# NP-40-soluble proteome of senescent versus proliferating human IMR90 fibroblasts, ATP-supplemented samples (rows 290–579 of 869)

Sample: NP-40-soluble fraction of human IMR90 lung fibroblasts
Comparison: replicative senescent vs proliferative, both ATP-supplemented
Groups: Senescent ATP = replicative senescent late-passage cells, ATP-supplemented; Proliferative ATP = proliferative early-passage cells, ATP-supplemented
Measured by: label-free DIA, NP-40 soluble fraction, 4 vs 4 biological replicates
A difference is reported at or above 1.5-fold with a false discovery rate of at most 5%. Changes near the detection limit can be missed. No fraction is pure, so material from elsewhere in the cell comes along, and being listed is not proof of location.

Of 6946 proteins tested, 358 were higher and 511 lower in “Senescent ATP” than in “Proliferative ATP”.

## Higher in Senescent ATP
gene_name	protein_name	fold_change	q
BAIAP2L1	BAR/IMD domain-containing adapter protein 2-like 1	1.8×	0.006
PEX11B	Peroxisomal membrane protein 11B	1.8×	0.0002
APOL2	Apolipoprotein L2	1.8×	0.0001
SEMA3C	Semaphorin-3C	1.8×	0.0004
VIM	Vimentin	1.8×	0.02
CD82	CD82 antigen	1.8×	0.0009
NCAM2	Neural cell adhesion molecule 2	1.8×	0.001
PLBD2	Putative phospholipase B-like 2	1.8×	0.0002
LGALS3	Galectin-3	1.8×	0.0001
LDAF1	Lipid droplet assembly factor 1	1.8×	0.0002
GLB1	Beta-galactosidase	1.8×	0.001
ANPEP	Aminopeptidase N	1.8×	0.0001
PYROXD2	Pyridine nucleotide-disulfide oxidoreductase domain-containing protein 2	1.8×	0.001
DOK1	Docking protein 1	1.8×	0.003
CD9	CD9 antigen	1.8×	8e-05
SGIP1	SH3-containing GRB2-like protein 3-interacting protein 1	1.8×	0.004
STS	Steryl-sulfatase	1.8×	0.0001
MYLK	Myosin light chain kinase, smooth muscle	1.8×	0.0003
GSN	Gelsolin	1.8×	0.0004
AK3	GTP:AMP phosphotransferase AK3, mitochondrial	1.8×	0.0001
BNIP3	BCL2/adenovirus E1B 19 kDa protein-interacting protein 3	1.8×	0.001
MMAA	Methylmalonic aciduria type A protein, mitochondrial	1.8×	0.0006
TBXAS1	Thromboxane-A synthase	1.8×	0.002
DHRS1	Dehydrogenase/reductase SDR family member 1	1.8×	0.001
MMP2	72 kDa type IV collagenase	1.8×	0.0004
BPGM	Bisphosphoglycerate mutase	1.8×	0.0004
FN3K	Fructosamine-3-kinase	1.8×	0.002
ASS1	Argininosuccinate synthase	1.8×	0.001
MFSD11	UNC93-like protein MFSD11	1.8×	0.01
FAM162A	Protein FAM162A	1.8×	7e-05
RIDA	2-iminobutanoate/2-iminopropanoate deaminase	1.8×	0.002
EHHADH	Peroxisomal bifunctional enzyme	1.7×	0.0005
TRADD	Tumor necrosis factor receptor type 1-associated DEATH domain protein	1.7×	0.02
CTSZ	Cathepsin Z	1.7×	0.0007
NOTCH3	Neurogenic locus notch homolog protein 3	1.7×	0.0008
HSPA4L	Heat shock 70 kDa protein 4L	1.7×	0.0002
CROT	Peroxisomal carnitine O-octanoyltransferase	1.7×	9e-05
AADAT	Kynurenine/alpha-aminoadipate aminotransferase, mitochondrial	1.7×	0.0007
MANBA	Beta-mannosidase	1.7×	0.0007
NBAS	NBAS subunit of NRZ tethering complex	1.7×	0.01
GYG2	Glycogenin-2	1.7×	0.02
TPCN1	Two pore channel protein 1	1.7×	0.0006
DISP2	Protein dispatched homolog 2	1.7×	0.009
EDIL3	EGF-like repeat and discoidin I-like domain-containing protein 3	1.7×	7e-05
PDCD11	Protein RRP5 homolog	1.7×	0.04
F3	Tissue factor	1.7×	0.03
MROH1	Maestro heat-like repeat-containing protein family member 1	1.7×	0.05
MAPRE3	Microtubule-associated protein RP/EB family member 3	1.7×	0.0003
EPB41L1	Erythrocyte membrane protein band 4.1 like 1	1.7×	0.003
RTN1	Reticulon-1	1.7×	0.006
TAPBPL	Tapasin-related protein	1.7×	0.01
TAP2	Antigen peptide transporter 2	1.7×	0.002
CDCP1	CUB domain-containing protein 1	1.7×	0.0008
TGFBR3	Transforming growth factor beta receptor type 3	1.7×	0.007
HINT3	Adenosine 5'-monophosphoramidase HINT3	1.7×	0.001
PPL	Periplakin	1.7×	0.008
HTATIP2	Protein HTATIP2	1.7×	0.0002
PALM2AKAP2	PALM2-AKAP2 fusion protein	1.7×	0.0005
MOCOS	Molybdenum cofactor sulfurase	1.7×	0.005
STK32C	Serine/threonine-protein kinase 32C	1.7×	0.01
SESN2	Sestrin-2	1.7×	0.008
SYNPO	Synaptopodin	1.7×	0.0004
MGST1	Microsomal glutathione S-transferase 1	1.7×	0.0004
ANXA1	Annexin A1	1.7×	0.0001
TMT1A	Thiol S-methyltransferase TMT1A	1.7×	0.002
HLA-B	HLA class I histocompatibility antigen, B alpha chain	1.7×	0.0003
STK11IP	Serine/threonine-protein kinase 11-interacting protein	1.7×	0.003
CMBL	Carboxymethylenebutenolidase homolog	1.7×	0.0002
ETFDH	Electron transfer flavoprotein-ubiquinone oxidoreductase, mitochondrial	1.7×	6e-05
ANXA3	Annexin A3	1.7×	0.0003
SUGCT	Succinyl-CoA:glutarate CoA-transferase	1.7×	0.002
CTF1	Cardiotrophin-1	1.7×	0.04
LMF1	Lipase maturation factor 1	1.7×	0.0009
ADA	Adenosine deaminase	1.7×	0.0008
HMGCL	Hydroxymethylglutaryl-CoA lyase, mitochondrial	1.7×	0.0007
SYTL2	Synaptotagmin-like protein 2	1.7×	0.005
REEP5	Receptor expression-enhancing protein 5	1.7×	0.0009
ASAH1	Acid ceramidase	1.7×	0.0001
RNASET2	Ribonuclease T2	1.7×	0.003
TMEM175	Endosomal/lysosomal proton channel TMEM175	1.7×	0.003
FITM2	Acyl-coenzyme A diphosphatase FITM2	1.7×	0.002
SLC25A3	Solute carrier family 25 member 3	1.7×	0.0003
PLSCR3	Phospholipid scramblase 3	1.7×	0.0004
AP1S1	AP-1 complex subunit sigma-1A	1.6×	0.0001
BLVRA	Biliverdin reductase A	1.6×	0.002
TENM4	Teneurin-4	1.6×	0.009
GALC	Galactocerebrosidase	1.6×	0.007
HPCAL1	Hippocalcin-like protein 1	1.6×	0.0007
PCYOX1	Prenylcysteine oxidase 1	1.6×	6e-05
FDXR	NADPH:adrenodoxin oxidoreductase, mitochondrial	1.6×	0.0002
ENDOG	Endonuclease G, mitochondrial	1.6×	0.0005
TST	Thiosulfate sulfurtransferase	1.6×	0.0004
CTBS	Di-N-acetylchitobiase	1.6×	0.003
APTX	Aprataxin	1.6×	0.04
PAPPA	Pappalysin-1	1.6×	0.02
COL18A1	Collagen alpha-1(XVIII) chain	1.6×	0.0003
HGSNAT	Heparan-alpha-glucosaminide N-acetyltransferase	1.6×	0.0005
APOE	Apolipoprotein E	1.6×	0.0009
CTH	Cystathionine gamma-lyase	1.6×	0.001
GLUD1	Glutamate dehydrogenase 1, mitochondrial	1.6×	0.0008
MAP1A	Microtubule associated protein 1A	1.6×	0.0002
ACOT13	Acyl-coenzyme A thioesterase 13	1.6×	0.001
IGFBP7	Insulin-like growth factor-binding protein 7	1.6×	0.0007
AHNAK2	Protein AHNAK2	1.6×	0.0002
SYNGR1	Synaptogyrin-1	1.6×	0.0001
SLC25A20	Mitochondrial carnitine/acylcarnitine carrier protein	1.6×	0.0003
GSTK1	Glutathione S-transferase kappa 1	1.6×	0.0003
PROS1	Vitamin K-dependent protein S	1.6×	0.006
CLU	Clusterin	1.6×	0.0004
TRPM4	Transient receptor potential cation channel subfamily M member 4	1.6×	0.0002
DECR1	2,4-dienoyl-CoA reductase [(3E)-enoyl-CoA-producing], mitochondrial	1.6×	8e-05
MYO18A	Unconventional myosin-XVIIIa	1.6×	0.003
TP53I3	Quinone oxidoreductase PIG3	1.6×	0.001
FAM210A	Protein FAM210A	1.6×	0.002
ALDH6A1	Methylmalonate-semialdehyde/malonate-semialdehyde dehydrogenase [acylating], mitochondrial	1.6×	0.0008
PLPP1	Phospholipid phosphatase 1	1.6×	0.001
GAS2L1	Growth arrest specific 2 like 1	1.6×	0.002
CPT2	Carnitine O-palmitoyltransferase 2, mitochondrial	1.6×	0.0006
ABCC4	ATP-binding cassette sub-family C member 4	1.6×	0.0003
ATRX	Transcriptional regulator ATRX	1.6×	0.03
SARDH	Sarcosine dehydrogenase, mitochondrial	1.6×	0.009
PLXNB1	Plexin-B1	1.6×	0.002
NME3	Nucleoside diphosphate kinase 3	1.6×	0.0001
TMEM119	Transmembrane protein 119	1.6×	0.0007
ERMP1	Endoplasmic reticulum metallopeptidase 1	1.6×	0.001
ANO10	Anoctamin-10	1.6×	0.0009
ACBD5	Acyl-CoA-binding domain-containing protein 5	1.6×	0.04
STARD5	StAR-related lipid transfer protein 5	1.6×	0.003
PAMR1	Inactive serine protease PAMR1	1.6×	0.005
PSMB9	Proteasome subunit beta type-9	1.6×	8e-05
LPAR1	Lysophosphatidic acid receptor 1	1.6×	0.0005
SERPINB1	Leukocyte elastase inhibitor	1.6×	0.0007
SMPDL3A	Cyclic GMP-AMP phosphodiesterase SMPDL3A	1.6×	0.003
SPR	Sepiapterin reductase	1.6×	0.0005
CCND1	G1/S-specific cyclin-D1	1.6×	0.001
F10	Coagulation factor X	1.6×	0.008
WFS1	Wolframin	1.6×	0.0005
SDR39U1	Epimerase family protein SDR39U1	1.6×	0.004
LGALS1	Galectin-1	1.6×	0.001
HEXA	Beta-hexosaminidase subunit alpha	1.6×	0.0009
PHF8	Histone lysine demethylase PHF8	1.6×	0.01
BAG2	BAG family molecular chaperone regulator 2	1.6×	0.0001
REEP6	Receptor expression-enhancing protein 6	1.6×	0.002
CYB5R3	NADH-cytochrome b5 reductase 3	1.6×	0.002
SPECC1	Cytospin-B	1.6×	0.0004

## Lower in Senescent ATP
gene	name	fold_change	q
NCAPD2	Condensin complex subunit 1	2.2×	9e-05
KPNA2	Importin subunit alpha-1	2.2×	2e-05
SPC24	Kinetochore protein Spc24	2.2×	0.0002
CENPF	Centromere protein F	2.2×	0.0002
NCAPH	Condensin complex subunit 2	2.2×	0.0009
ANLN	Anillin	2.2×	8e-05
NCAPG	Condensin complex subunit 3	2.2×	9e-05
PRR3	Proline-rich protein 3	2.2×	0.01
FOXC2	Forkhead box protein C2	2.2×	0.001
NSD2	Histone-lysine N-methyltransferase NSD2	2.2×	0.02
MAD2L1	Mitotic spindle assembly checkpoint protein MAD2A	2.2×	7e-06
HMGCS1	Hydroxymethylglutaryl-CoA synthase, cytoplasmic	2.1×	0.0001
SMC2	Structural maintenance of chromosomes protein 2	2.1×	5e-05
HMGB1	High mobility group protein B1	2.1×	3e-05
IRF2	Interferon regulatory factor 2	2.1×	0.003
GYG1	Glycogenin-1	2.1×	0.0006
SF3B5	Splicing factor 3B subunit 5	2.1×	2e-05
FOSL2	Fos-related antigen 2	2.1×	0.0002
AXL	Tyrosine-protein kinase receptor UFO	2.1×	0.0003
BUD13	BUD13 homolog	2.1×	0.009
ACTG2	Actin, gamma-enteric smooth muscle	2.1×	0.02
SPDL1	Protein Spindly	2.1×	0.0001
CBX5	Chromobox protein homolog 5	2.1×	0.0004
SUZ12	Polycomb protein SUZ12	2.1×	0.002
HMMR	Hyaluronan mediated motility receptor	2.1×	0.0003
VRK1	Serine/threonine-protein kinase VRK1	2.1×	3e-05
ATAD3B	ATPase family AAA domain-containing protein 3B	2.1×	0.006
LRP4	Low-density lipoprotein receptor-related protein 4	2.1×	0.02
PJA1	E3 ubiquitin-protein ligase Praja-1	2.1×	0.007
NMRAL1	NmrA-like family domain-containing protein 1	2.1×	0.0002
JPT2	Jupiter microtubule associated homolog 2	2.1×	0.002
HAS2	Hyaluronan synthase 2	2.1×	0.002
TMPO	Lamina-associated polypeptide 2, isoform alpha	2.1×	9e-05
SPC25	Kinetochore protein Spc25	2.1×	0.0007
ZBED1	E3 SUMO-protein ligase ZBED1	2.1×	0.001
RNASEH2B	Ribonuclease H2 subunit B	2.1×	0.001
SLC6A6	Transporter	2.1×	4e-05
AKAP12	A-kinase anchor protein 12	2.1×	2e-05
SIRT1	NAD-dependent protein deacetylase sirtuin-1	2.1×	0.001
MKI67	Proliferation marker protein Ki-67	2.1×	0.001
CCNB1	G2/mitotic-specific cyclin-B1	2×	0.0006
FOXP1	Forkhead box protein P1	2×	0.0004
CHRAC1	Chromatin accessibility complex protein 1	2×	0.0006
PQBP1	Polyglutamine-binding protein 1	2×	0.0002
TDP1	Tyrosyl-DNA phosphodiesterase 1	2×	0.0002
ARF3	ADP-ribosylation factor 3	2×	0.0009
ERCC1	DNA excision repair protein ERCC-1	2×	0.003
PRRX1	Paired mesoderm homeobox protein 1	2×	0.0003
AMMECR1	Nuclear protein AMMECR1	2×	0.008
AKR1B10	Aldo-keto reductase family 1 member B10	2×	0.01
MIS12	Protein MIS12 homolog	2×	0.01
SMARCD1	SWI/SNF-related matrix-associated actin-dependent regulator of chromatin subfamily D member 1	2×	0.0005
ENSA	Alpha-endosulfine	2×	0.02
PHETA2	Sesquipedalian-2	2×	0.006
ASF1B	Histone chaperone ASF1B	2×	0.002
RB1	Retinoblastoma-associated protein	2×	0.001
CRIM1	Cysteine-rich motor neuron 1 protein	2×	0.0006
LGALSL	Galectin-related protein	2×	0.001
SMC5	Structural maintenance of chromosomes protein 5	2×	0.002
CD320	CD320 antigen	2×	0.002
POLR2D	DNA-directed RNA polymerase II subunit RPB4	2×	0.0004
TRIR	Telomerase RNA component interacting RNase	2×	0.0004
DNAJC9	DnaJ homolog subfamily C member 9	2×	0.0002
SMARCAD1	SWI/SNF-related matrix-associated actin-dependent regulator of chromatin subfamily A containing DEAD/H box 1	2×	0.002
SMARCC1	SWI/SNF complex subunit SMARCC1	2×	0.0002
BAZ1A	Bromodomain adjacent to zinc finger domain protein 1A	1.9×	0.05
DDX39A	ATP-dependent RNA helicase DDX39A	1.9×	0.0001
WDR62	WD repeat-containing protein 62	1.9×	0.01
CDK2	Cyclin-dependent kinase 2	1.9×	7e-05
MRFAP1	MORF4 family-associated protein 1	1.9×	0.0008
RFC2	Replication factor C subunit 2	1.9×	0.003
CHLSN	Protein cholesin	1.9×	0.004
LAPTM4B	Lysosomal-associated transmembrane protein 4B	1.9×	0.0007
MSH6	DNA mismatch repair protein Msh6	1.9×	0.001
CWC25	Pre-mRNA-splicing factor CWC25 homolog	1.9×	0.001
YY1	Transcriptional repressor protein YY1	1.9×	0.003
HMGN3	High mobility group nucleosome-binding domain-containing protein 3	1.9×	0.001
MASTL	Serine/threonine-protein kinase greatwall	1.9×	0.002
SMARCD3	SWI/SNF-related matrix-associated actin-dependent regulator of chromatin subfamily D member 3	1.9×	0.0006
ZNF768	Zinc finger protein 768	1.9×	0.003
POLA2	DNA polymerase alpha subunit B	1.9×	0.0001
FLRT2	Leucine-rich repeat transmembrane protein FLRT2	1.9×	0.002
LMNB1	Lamin-B1	1.9×	0.0009
GREM1	Gremlin-1	1.9×	0.003
GALNT3	Polypeptide N-acetylgalactosaminyltransferase 3	1.9×	0.001
ARF1	ADP-ribosylation factor	1.9×	0.0005
SNRPB	Small nuclear ribonucleoprotein-associated proteins B and B'	1.9×	0.002
MPHOSPH8	M-phase phosphoprotein 8	1.9×	0.01
MSH2	DNA mismatch repair protein Msh2	1.9×	0.0009
SDE2	Splicing regulator SDE2	1.9×	0.003
GPATCH11	G patch domain-containing protein 11	1.9×	0.003
PHF23	PHD finger protein 23	1.9×	0.0003
ZNF830	Zinc finger protein 830	1.9×	0.0008
SVIP	Small VCP/p97-interacting protein	1.9×	0.007
MCRIP1	HCG1818442, isoform CRA_a	1.9×	0.005
SSBP3	Single-stranded DNA-binding protein 3	1.9×	0.02
SEMA6D	Semaphorin-6D	1.8×	0.02
POLR1G	DNA-directed RNA polymerase I subunit RPA34	1.8×	0.003
LIG1	DNA ligase 1	1.8×	0.0002
TUBAL3	Tubulin alpha chain-like 3	1.8×	0.02
SP3	Transcription factor Sp3	1.8×	0.002
CCN2	CCN family member 2	1.8×	0.0008
DEK	Protein DEK	1.8×	0.0003
MARCKSL1	MARCKS-related protein	1.8×	0.002
HMGN1	Non-histone chromosomal protein HMG-14	1.8×	0.001
HAT1	Histone acetyltransferase type B catalytic subunit	1.8×	0.0004
KIF2C	Kinesin-like protein KIF2C	1.8×	0.0001
BDKRB1	B1 bradykinin receptor	1.8×	0.004
SPIN1	Spindlin-1	1.8×	0.0004
SLC12A7	Solute carrier family 12 member 7	1.8×	0.0005
OLFML3	Olfactomedin-like protein 3	1.8×	0.0009
NSMCE4A	Non-structural maintenance of chromosomes element 4 homolog A	1.8×	0.0009
ZDHHC12	Palmitoyltransferase ZDHHC12	1.8×	0.03
NUCKS1	Nuclear ubiquitous casein and cyclin-dependent kinase substrate 1	1.8×	0.0009
GPALPP1	GPALPP motifs-containing protein 1	1.8×	0.0005
ASF1A	Histone chaperone ASF1A	1.8×	0.0002
CWF19L2	CWF19-like protein 2	1.8×	0.03
CRCP	DNA-directed RNA polymerase III subunit RPC9	1.8×	0.006
RFC4	Replication factor C subunit 4	1.8×	0.0007
CWC15	Spliceosome-associated protein CWC15 homolog	1.8×	0.0001
MCMBP	Mini-chromosome maintenance complex-binding protein	1.8×	6e-05
TCOF1	Treacle protein	1.8×	0.0005
LBR	Delta(14)-sterol reductase LBR	1.8×	4e-05
INIP	SOSS complex subunit C	1.8×	0.002
ULBP3	UL16-binding protein 3	1.8×	0.02
YJU2	Splicing factor YJU2	1.8×	0.002
POLE4	DNA polymerase epsilon subunit 4	1.8×	0.002
SYT11	Synaptotagmin-11	1.8×	0.002
FKBP5	Peptidyl-prolyl cis-trans isomerase FKBP5	1.8×	0.004
AURKA	Aurora kinase A	1.8×	0.003
ZWILCH	Protein zwilch homolog	1.8×	0.002
MID1IP1	Mid1-interacting protein 1	1.8×	0.01
EXOSC8	Exosome complex component RRP43	1.8×	0.0005
NAB2	NGFI-A-binding protein 2	1.8×	0.0006
C9orf78	Splicing factor C9orf78	1.8×	0.0003
BACE2	Beta-secretase 2	1.8×	0.002
CGGBP1	CGG triplet repeat-binding protein 1	1.8×	5e-05
ISY1	Pre-mRNA-splicing factor ISY1 homolog	1.8×	0.001
ORC3	Origin recognition complex subunit 3	1.8×	0.003
DNAJC17	DnaJ homolog subfamily C member 17	1.8×	0.0002
SIRPA	Tyrosine-protein phosphatase non-receptor type substrate 1	1.8×	0.0004
PLS1	Plastin-1	1.8×	0.004
APLP2	Amyloid beta precursor like protein 2	1.8×	0.0003
PXK	PX domain-containing protein kinase-like protein	1.8×	0.0003
FAM32A	Protein FAM32A	1.8×	0.005